# Metabolites in urine of people with lung cancer more than 12 weeks before death (reversed-phase LC-MS, positive ion mode)

Adults with incurable lung cancer in hospitals and hospices in North West England gave spot urine samples. The sample closest to each patient's death was analysed, and these are from patients who died more than twelve weeks after that sample. Diet and medication were not controlled.

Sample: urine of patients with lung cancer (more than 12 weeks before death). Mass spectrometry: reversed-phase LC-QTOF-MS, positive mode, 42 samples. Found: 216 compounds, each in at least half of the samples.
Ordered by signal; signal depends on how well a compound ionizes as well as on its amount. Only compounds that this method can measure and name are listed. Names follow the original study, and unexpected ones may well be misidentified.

{"molecule": "Hippuric acid", "found in": "42/42"}
{"molecule": "Creatinine", "found in": "42/42"}
{"molecule": "Quinic acid", "found in": "42/42"}
{"molecule": "4-Acetamidobutanoic acid", "found in": "42/42"}
{"molecule": "Trigonelline", "found in": "42/42"}
{"molecule": "1-Methylhistidine", "found in": "42/42"}
{"molecule": "Citramalic acid", "found in": "42/42"}
{"molecule": "Caffeine", "found in": "42/42"}
{"molecule": "Theobromine", "found in": "42/42"}
{"molecule": "Carnitine", "found in": "42/42"}
{"molecule": "Paraxanthine", "found in": "40/42"}
{"molecule": "Isocitric acid", "found in": "42/42"}
{"molecule": "Phenylalanine", "found in": "42/42"}
{"molecule": "Tryptophan", "found in": "41/42"}
{"molecule": "4-Pyridoxic acid", "found in": "42/42"}
{"molecule": "N-Acetylputrescine", "found in": "42/42"}
{"molecule": "Pantothenic acid", "found in": "41/42"}
{"molecule": "Picolinic acid", "found in": "42/42"}
{"molecule": "Hydroxyhippuric acid", "found in": "42/42"}
{"molecule": "Glutamine", "found in": "42/42"}
{"molecule": "Histidine", "found in": "42/42"}
{"molecule": "Hypoxanthine", "found in": "42/42"}
{"molecule": "Methyl N-(2-methylbutyryl)glycine", "found in": "42/42"}
{"molecule": "Dihydrouracil", "found in": "42/42"}
{"molecule": "Betaine", "found in": "42/42"}
{"molecule": "Creatine", "found in": "42/42"}
{"molecule": "Glucose", "found in": "42/42"}
{"molecule": "myo-Inositol", "found in": "42/42"}
{"molecule": "Galactose", "found in": "42/42"}
{"molecule": "Mannose", "found in": "42/42"}
{"molecule": "Glyceraldehyde", "found in": "42/42"}
{"molecule": "Theophylline", "found in": "42/42"}
{"molecule": "Pimelic acid", "found in": "41/42"}
{"molecule": "Mannitol", "found in": "42/42"}
{"molecule": "Tyrosine", "found in": "41/42"}
{"molecule": "5-Hydroxyindoleacetic acid", "found in": "40/42"}
{"molecule": "Isoleucine", "found in": "41/42"}
{"molecule": "Kynurenine", "found in": "41/42"}
{"molecule": "Sucrose", "found in": "42/42"}
{"molecule": "Suberic acid", "found in": "42/42"}
{"molecule": "Maltose", "found in": "42/42"}
{"molecule": "Monoethyl malonate", "found in": "41/42"}
{"molecule": "Pyroglutamic acid", "found in": "42/42"}
{"molecule": "Taurine", "found in": "40/42"}
{"molecule": "Leucine", "found in": "32/42"}
{"molecule": "2-Hydroxypyridine", "found in": "42/42"}
{"molecule": "Acetoin", "found in": "42/42"}
{"molecule": "Methyl beta-D-galactoside", "found in": "42/42"}
{"molecule": "N-Acetylneuraminic acid", "found in": "41/42"}
{"molecule": "Kynurenic acid", "found in": "41/42"}
{"molecule": "N-Acetyltyrosine", "found in": "42/42"}
{"molecule": "Cysteine", "found in": "42/42"}
{"molecule": "5-Methoxyindoleacetic acid", "found in": "42/42"}
{"molecule": "Pipecolic acid", "found in": "42/42"}
{"molecule": "Gulonolactone", "found in": "41/42"}
{"molecule": "Indole-3-pyruvic acid", "found in": "42/42"}
{"molecule": "Valeric acid", "found in": "42/42"}
{"molecule": "N-Methylhistamine", "found in": "42/42"}
{"molecule": "N-Acetylalanine", "found in": "42/42"}
{"molecule": "Glucuronic acid", "found in": "41/42"}
{"molecule": "N-Acetylmannosamine", "found in": "42/42"}
{"molecule": "N-Acetylgalactosamine", "found in": "42/42"}
{"molecule": "N-Acetylglucosamine", "found in": "42/42"}
{"molecule": "Tyrosol", "found in": "42/42"}
{"molecule": "Inosine", "found in": "42/42"}
{"molecule": "Carnosine", "found in": "42/42"}
{"molecule": "Melibiose", "found in": "42/42"}
{"molecule": "Lyxose", "found in": "42/42"}
{"molecule": "Maleimide", "found in": "42/42"}
{"molecule": "Guanidoacetic acid", "found in": "42/42"}
{"molecule": "Ribose", "found in": "42/42"}
{"molecule": "Trehalose", "found in": "42/42"}
{"molecule": "Xylose", "found in": "42/42"}
{"molecule": "Gluconic acid", "found in": "41/42"}
{"molecule": "Lactose", "found in": "42/42"}
{"molecule": "3-Ureidopropionic acid", "found in": "42/42"}
{"molecule": "Threonine", "found in": "42/42"}
{"molecule": "Allothreonine", "found in": "42/42"}
{"molecule": "Homoserine", "found in": "42/42"}
{"molecule": "Adipic acid", "found in": "41/42"}
{"molecule": "Glycyl-prolyl-hydroxyproline", "found in": "41/42"}
{"molecule": "4-Hydroxyphenylacetic acid", "found in": "42/42"}
{"molecule": "3-Methylglutaric acid", "found in": "41/42"}
{"molecule": "N-Acetylasparagine", "found in": "42/42"}
{"molecule": "Ethylmalonic acid", "found in": "42/42"}
{"molecule": "2-Methylglutaric acid", "found in": "41/42"}
{"molecule": "3-Aminoisobutyric acid", "found in": "42/42"}
{"molecule": "N-Acetyltryptophan", "found in": "35/42"}
{"molecule": "Serine", "found in": "41/42"}
{"molecule": "Riboflavin", "found in": "42/42"}
{"molecule": "Spermidine", "found in": "41/42"}
{"molecule": "Prephenic acid", "found in": "42/42"}
{"molecule": "5-Methylcytosine", "found in": "42/42"}
{"molecule": "Glycocholic acid", "found in": "42/42"}
{"molecule": "Fucose", "found in": "42/42"}
{"molecule": "Thymidine", "found in": "42/42"}
{"molecule": "2,3-Pyridinedicarboxylic acid", "found in": "42/42"}
{"molecule": "N-Acetylglutamic acid", "found in": "42/42"}
{"molecule": "2-Deoxyglucose", "found in": "42/42"}
{"molecule": "Lysine", "found in": "40/42"}
{"molecule": "Indole-3-acetamide", "found in": "42/42"}
{"molecule": "3-Methyladenine", "found in": "42/42"}
{"molecule": "Arabitol", "found in": "42/42"}
{"molecule": "Glucuronolactone", "found in": "42/42"}
{"molecule": "3,4-Dihydroxyphenylacetic acid", "found in": "42/42"}
{"molecule": "Asparagine", "found in": "41/42"}
{"molecule": "Methionine", "found in": "39/42"}
{"molecule": "Xylitol", "found in": "42/42"}
{"molecule": "Methylmalonic acid", "found in": "42/42"}
{"molecule": "N-Methylglutamic acid", "found in": "42/42"}
{"molecule": "2-Aminoadipic acid", "found in": "42/42"}
{"molecule": "Ascorbic acid", "found in": "40/42"}
{"molecule": "Ribitol", "found in": "41/42"}
{"molecule": "Quinaldic acid", "found in": "42/42"}
{"molecule": "Cystathionine", "found in": "42/42"}
{"molecule": "Cystine", "found in": "40/42"}
{"molecule": "Galactosamine", "found in": "42/42"}
{"molecule": "Nicotinic acid", "found in": "42/42"}
{"molecule": "Glucosamine", "found in": "42/42"}
{"molecule": "Mannosamine", "found in": "42/42"}
{"molecule": "Arginine", "found in": "41/42"}
{"molecule": "1-Methyladenosine", "found in": "42/42"}
{"molecule": "N-Acetylserine", "found in": "42/42"}
{"molecule": "Hydroxytyrosol", "found in": "42/42"}
{"molecule": "Anserine", "found in": "42/42"}
{"molecule": "Sarcosine", "found in": "42/42"}
{"molecule": "Alanine", "found in": "42/42"}
{"molecule": "3-Hydroxyanthranilic acid", "found in": "42/42"}
{"molecule": "Xanthosine", "found in": "40/42"}
{"molecule": "3-Hydroxyphenylacetic acid", "found in": "42/42"}
{"molecule": "Methyl acetoacetate", "found in": "42/42"}
{"molecule": "Cytosine", "found in": "37/42"}
{"molecule": "Dehydroascorbic acid", "found in": "42/42"}
{"molecule": "Xanthurenic acid", "found in": "33/42"}
{"molecule": "Dopamine", "found in": "42/42"}
{"molecule": "Hypotaurine", "found in": "42/42"}
{"molecule": "2-Amino-1-phenylethanol", "found in": "42/42"}
{"molecule": "Tyramine", "found in": "42/42"}
{"molecule": "Guanidinosuccinic acid", "found in": "40/42"}
{"molecule": "Ketoleucine", "found in": "42/42"}
{"molecule": "Cortisol", "found in": "34/42"}
{"molecule": "3-Hydroxykynurenine", "found in": "30/42"}
{"molecule": "2-Hydroxy-4-(methylthio)butyric acid", "found in": "27/42"}
{"molecule": "Imidazoleacetic acid", "found in": "42/42"}
{"molecule": "Phenylethylamine", "found in": "42/42"}
{"molecule": "Glucosaminic acid", "found in": "42/42"}
{"molecule": "Butanal", "found in": "42/42"}
{"molecule": "Mandelic acid", "found in": "42/42"}
{"molecule": "Xanthine", "found in": "41/42"}
{"molecule": "Normetanephrine", "found in": "42/42"}
{"molecule": "N-Methyl-D-aspartic acid", "found in": "42/42"}
{"molecule": "Glutamic acid", "found in": "42/42"}
{"molecule": "O-Acetylserine", "found in": "42/42"}
{"molecule": "N-Acetylaspartic acid", "found in": "42/42"}
{"molecule": "Adenine", "found in": "42/42"}
{"molecule": "Erythrose 4-phosphate", "found in": "42/42"}
{"molecule": "Allotetrahydrocortisol", "found in": "42/42"}
{"molecule": "Cortexolone", "found in": "42/42"}
{"molecule": "cAMP", "found in": "40/42"}
{"molecule": "Erythritol", "found in": "42/42"}
{"molecule": "2-Aminophenol", "found in": "42/42"}
{"molecule": "Stachyose", "found in": "37/42"}
{"molecule": "3-Methoxytyramine", "found in": "42/42"}
{"molecule": "Salsolinol", "found in": "39/42"}
{"molecule": "Glycerol 2-phosphate", "found in": "42/42"}
{"molecule": "Cinchoninic acid", "found in": "42/42"}
{"molecule": "Glycerol phosphate", "found in": "36/42"}
{"molecule": "Uridine", "found in": "42/42"}
{"molecule": "Raffinose", "found in": "42/42"}
{"molecule": "Glycine", "found in": "35/42"}
{"molecule": "12-Hydroxydodecanoic acid", "found in": "42/42"}
{"molecule": "Glucosamine 6-phosphate", "found in": "42/42"}
{"molecule": "5'-Methylthioadenosine", "found in": "42/42"}
{"molecule": "1-Aminocyclopropane-1-carboxylic acid", "found in": "42/42"}
{"molecule": "S-Carboxymethyl-L-cysteine", "found in": "42/42"}
{"molecule": "Putrescine", "found in": "37/42"}
{"molecule": "5-Aminolevulinic acid", "found in": "42/42"}
{"molecule": "cis-4-Hydroxy-D-proline", "found in": "42/42"}
{"molecule": "3-O-Methyldopa", "found in": "42/42"}
{"molecule": "3,4-Dihydroxybenzoic acid", "found in": "42/42"}
{"molecule": "Glucaric acid", "found in": "42/42"}
{"molecule": "Phosphoethanolamine", "found in": "42/42"}
{"molecule": "Maleamic acid", "found in": "42/42"}
{"molecule": "Aminobutyric acid", "found in": "42/42"}
{"molecule": "Histamine", "found in": "37/42"}
{"molecule": "Cytidine", "found in": "42/42"}
{"molecule": "DOPA", "found in": "42/42"}
{"molecule": "Catechol", "found in": "29/42"}
{"molecule": "Vanillylmandelic acid", "found in": "42/42"}
{"molecule": "Deoxycytidine", "found in": "33/42"}
{"molecule": "Ornithine", "found in": "42/42"}
{"molecule": "4-Hydroxyphenylglycine", "found in": "42/42"}
{"molecule": "Cysteinesulfinic acid", "found in": "42/42"}
{"molecule": "2-Aminoethylphosphonic acid", "found in": "42/42"}
{"molecule": "Uracil", "found in": "42/42"}
{"molecule": "Homocysteine thiolactone", "found in": "42/42"}
{"molecule": "Norepinephrine", "found in": "42/42"}
{"molecule": "Homocystine", "found in": "42/42"}
{"molecule": "Pterin", "found in": "23/42"}
{"molecule": "S-Adenosylmethionine", "found in": "42/42"}
{"molecule": "FAD", "found in": "42/42"}
{"molecule": "Cadaverine", "found in": "21/42"}
{"molecule": "Hydroxylysine", "found in": "42/42"}
{"molecule": "Citrulline", "found in": "42/42"}
{"molecule": "Caffeic acid", "found in": "42/42"}
{"molecule": "Histidinol", "found in": "42/42"}
{"molecule": "Galactose 1-phosphate", "found in": "42/42"}
{"molecule": "Aspartic acid", "found in": "42/42"}
{"molecule": "Fructose 6-phosphate", "found in": "42/42"}
{"molecule": "Glucose 1-phosphate", "found in": "42/42"}
{"molecule": "D-Aspartic acid", "found in": "42/42"}
{"molecule": "Mannose 6-phosphate", "found in": "42/42"}
{"molecule": "Glucose 6-phosphate", "found in": "42/42"}
{"molecule": "N1-Acetylspermine", "found in": "42/42"}
{"molecule": "Deoxyadenosine", "found in": "42/42"}
{"molecule": "Phosphocreatine", "found in": "42/42"}

Caffeine and its metabolites theobromine and paraxanthine, together with trigonelline and quinic acid, come from coffee, tea and other foods. Sugar isomers share a mass, so individual sugar names are tentative.